## NADH dehydrogenase [ubiquinone] 1 alpha subcomplex subunit 3 (Ndufa3-ps3) in Rattus norvegicus [M0RB63]

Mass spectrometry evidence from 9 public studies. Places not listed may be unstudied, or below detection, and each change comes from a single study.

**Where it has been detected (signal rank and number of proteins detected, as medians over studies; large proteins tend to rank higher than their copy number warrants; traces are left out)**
- heart | #500 of 4600 (5 studies, 260 to 1400)
- kidney | #860 of 4900 (2 studies, 630 to 1100)
- hippocampus | #3600 of 8500 (2 studies, 2900 to 4200)
- bone marrow mesenchymal stromal cells | #4400 of 7300 (1 study)

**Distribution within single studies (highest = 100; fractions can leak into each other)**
- brain 100, kidney 90, liver 45, testis 32

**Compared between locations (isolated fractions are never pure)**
- brain vs liver, in Rattus norvegicus: 2-fold higher (n=3)
- kidney vs liver, in Rattus norvegicus: 1.9-fold higher (n=3)